# Sus scrofa Glycyl-tRNA synthetase (GARS)

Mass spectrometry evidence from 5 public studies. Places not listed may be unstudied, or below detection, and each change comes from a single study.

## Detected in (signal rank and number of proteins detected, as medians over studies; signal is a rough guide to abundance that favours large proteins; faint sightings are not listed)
  peripheral blood mononuclear cells — rank 520 of 2800 (1 study)
  right ventricle — rank 860 of 5000 (1 study)
  left atrium — rank 880 of 5200 (1 study)
  left ventricle — rank 870 of 5000 (1 study)
  right atrium — rank 910 of 5200 (1 study)
  granulosa cells — rank 1000 of 4300 (1 study)
  cecum — rank 1300 of 3500 (1 study)
  jejunum — rank 1400 of 3500 (1 study)
  distal colon — rank 1600 of 3200 (1 study)
  duodenum — rank 1800 of 3500 (1 study)
  stomach fundus — rank 1700 of 2400 (1 study)
  stomach pylorus — rank 2100 of 3000 (1 study)
  ileum — rank 2200 of 3300 (1 study)

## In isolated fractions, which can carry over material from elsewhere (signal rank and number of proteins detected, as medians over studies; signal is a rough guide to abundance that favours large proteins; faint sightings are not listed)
  seminal plasma, extracellular vesicles — rank 490 of 1800 (1 study)